# Rhodotorula toruloides on xylose: nitrogen-limited versus exponential-phase proteome

Rhodotorula toruloides CCT 7815 was grown in batch bioreactors with xylose as the sole carbon source and ammonium sulfate as the nitrogen source, at a high carbon-to-nitrogen ratio. Cells were compared between exponential growth and the later phase after nitrogen ran out. In that later phase growth stops and excess carbon is diverted into storage lipid.

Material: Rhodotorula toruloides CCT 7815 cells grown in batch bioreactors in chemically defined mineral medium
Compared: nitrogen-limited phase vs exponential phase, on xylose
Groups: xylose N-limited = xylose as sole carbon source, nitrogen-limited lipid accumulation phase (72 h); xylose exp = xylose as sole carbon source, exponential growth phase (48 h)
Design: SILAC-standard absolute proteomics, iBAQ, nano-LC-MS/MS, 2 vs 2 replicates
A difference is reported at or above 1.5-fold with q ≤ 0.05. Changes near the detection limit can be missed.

Of 1381 proteins tested, 9 were higher and none lower in “xylose N-limited” than in “xylose exp”.

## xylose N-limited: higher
RHTO_05399 (Uncharacterized protein) | 70-fold
RHTO_01434 (Uncharacterized protein) | 49-fold
RHTO_04986 (Protein phosphatase inhibitor 2) | 37-fold
RHTO_05627 (Peripilin-like protein) | 24-fold
RHTO_00203 (Allergen) | 21-fold
RHTO_05461 (Glucose-repressible protein Grg1) | 21-fold
RHTO_07625 (mRNA stability protein) | 20-fold
RHTO_01105 (Uncharacterized protein) | 16-fold
RHTO_03558 (Proteophosphoglycan ppg4) | 15-fold

Nine proteins rise clearly. They include a perilipin-like protein of the kind that coats lipid droplets, which fits the onset of lipid storage. The glucose-repressible protein Grg1, typical of nutrient-limited or stressed yeast, also rises. Several of the strongest changes are uncharacterized proteins.